**Zup1 Zinc finger-containing ubiquitin peptidase 1, Mus musculus [Q3T9Z9]**

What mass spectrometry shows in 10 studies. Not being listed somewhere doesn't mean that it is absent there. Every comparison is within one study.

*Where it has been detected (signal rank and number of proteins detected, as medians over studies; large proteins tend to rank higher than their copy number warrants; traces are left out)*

round spermatids: #3100 of 7000 (1 study)
MII oocytes: #2900 of 5200 (2 studies, 2500 to 3300)

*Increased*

LPS and IL-4 (24 h) vs naive [CD19+ B cells sorted from lymph nodes of adult C57BL/6 mice]: 190× (n=3)
anti-CD40 + IL-4 (40 h) vs naive [B cells purified from lymph nodes of adult C57BL/6 mice]: 4.9× (n=3)
anti-IgM + IL-4 (40 h) vs naive [B cells purified from lymph nodes of adult C57BL/6 mice]: 5.5× (n=3)
LPS (10 ng/ml, 24 h) vs untreated [bone marrow-derived macrophages differentiated in vitro with M-CSF from C57BL/6J mice]: 3.3× (n=4)
LPS (24 h) vs untreated, in wild type cells [immortalized adult-derived mouse microglial (IMG) cells]: 1.7× (n=3)
postnatal day 5 vs day 2 [oocytes isolated from mouse ovaries]: 2× (n=6)
zygotene vs leptotene spermatocytes [sorted male germ cells from mouse testis]: 4.6× (n=3)

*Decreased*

LPS plus dexamethasone vs LPS alone (24 h) [bone marrow-derived macrophages differentiated in vitro with M-CSF from C57BL/6J mice]: 2.2× (n=4)
4F mini-oocytes (day 21) vs in vivo fully grown oocytes [oocyte-like cells (mini-oocytes) induced in culture from mouse embryonic stem cells vs fully grown oocytes collected from ovaries of mice]: 2.2× (n=3)
8F mini-oocytes (day 21) vs in vivo fully grown oocytes [oocyte-like cells (mini-oocytes) induced in culture from mouse embryonic stem cells vs fully grown oocytes collected from ovaries of mice]: 1.8× (n=3)

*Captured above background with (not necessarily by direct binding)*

PSD95 intrabody-TurboID vs control TurboID, AppNL-G-F mice, 6 months [biotinylated proteins captured from hippocampal CA1 pyramidal neurons of mice]: 4× (n=4)

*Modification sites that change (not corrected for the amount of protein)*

S182 phosphorylation (Q3T9Z9): HBSS starvation (1 h) vs fed DMEM, in ULK1-re-expressing cells [ULK1/ULK2 double knockout mouse embryonic fibroblasts]: 2.2× lower (n=5)